== Hmgcr (3-hydroxy-3-methylglutaryl-coenzyme A reductase), Rattus norvegicus ==

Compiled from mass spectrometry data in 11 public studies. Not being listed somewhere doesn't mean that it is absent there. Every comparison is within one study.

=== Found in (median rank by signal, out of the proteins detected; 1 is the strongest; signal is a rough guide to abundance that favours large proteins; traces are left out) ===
* INS-1 cells: no. 2500 of 5000 (1 study)
* R28 cells: no. 2300 of 4200 (1 study)
* prostate: no. 2400 of 3900 (1 study)
* trigeminal ganglion: no. 3200 of 4800 (1 study)
* INS-1E cells: no. 4700 of 10000 (1 study)
* heart primordium: no. 4800 of 7200 (1 study)

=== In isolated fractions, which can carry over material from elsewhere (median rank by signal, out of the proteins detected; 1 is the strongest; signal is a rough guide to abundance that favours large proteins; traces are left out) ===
* liver, microsomes: no. 790 of 5400 (1 study)
* INS-1E cells, membranes: no. 2300 of 9300 (1 study)

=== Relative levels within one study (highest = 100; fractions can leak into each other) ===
* fractions of INS-1E cells: membranes 100, whole 35, nucleus 20

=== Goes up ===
* bile acid diet (1% w/w, 10 days) vs control diet [colonic epithelial cells isolated from male Wistar Munich rats]: 1.9× (n=5)
* 24 h after oleic acid vs before treatment [lung tissue of rats]: 2.2× (n=3)

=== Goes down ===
* thapsigargin 200 nM (4 h) vs untreated [rat INS-1E insulinoma cells]: 2.5× (n=2)
* thapsigargin 200 nM (16 h) vs untreated [rat INS-1E insulinoma cells]: 7.2× (n=2)
* thapsigargin 200 nM (24 h) vs untreated [rat INS-1E insulinoma cells]: 7× (n=2)
* palmitate 0.4 mM (4 h) vs untreated [rat INS-1E insulinoma cells]: 2.1× (n=2)
* palmitate 0.4 mM (24 h) vs untreated [rat INS-1E insulinoma cells]: 2.5× (n=2)
* 3 days of differentiation vs undifferentiated myoblasts [membrane-enriched fraction of rat L6 myoblast cell line differentiated into myotubes]: 1.8× (n=3)
* 7-day myotubes vs undifferentiated myoblasts [membrane-enriched fraction of rat L6 myoblast cell line differentiated into myotubes]: 3.3× (n=3)

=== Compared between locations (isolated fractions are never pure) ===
* membrane fraction vs total lysate [Rattus norvegicus INS-1E cells]: 2.4× higher (n=3)
* nucleus vs total lysate [Rattus norvegicus INS-1E cells]: 1.8× lower (n=3)